# mybbp1a Myb-binding protein 1A-like protein, Danio rerio

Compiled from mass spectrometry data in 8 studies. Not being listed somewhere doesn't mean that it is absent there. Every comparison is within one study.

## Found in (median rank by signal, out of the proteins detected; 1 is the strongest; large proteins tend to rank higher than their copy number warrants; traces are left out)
  PAC2 cells	no. 1000 of 6400 (1 study)
  gastrointestinal tract	no. 900 of 1700 (1 study)
  larval trunk	no. 2200 of 5700 (1 study)
  embryo	no. 2500 of 5700 (2 studies, 2100 to 2800)
  liver	no. 2600 of 5200 (1 study)
  larva	no. 2900 of 6000 (1 study)
  sperm	no. 2700 of 4700 (1 study)

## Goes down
  day 14 (stationary phase) vs day 8 (exponential phase) [zebrafish PAC2 embryonic cell line cultured cells]: 1.6× (n=4)
  day 28 (late stationary phase) vs day 4 (early exponential phase) [zebrafish PAC2 embryonic cell line cultured cells]: 2.4× (n=3)
  day 18 (early stationary phase) vs day 7 (mid-exponential phase) [zebrafish PAC2 embryonic cell line cultured cells]: 2.1× (n=3)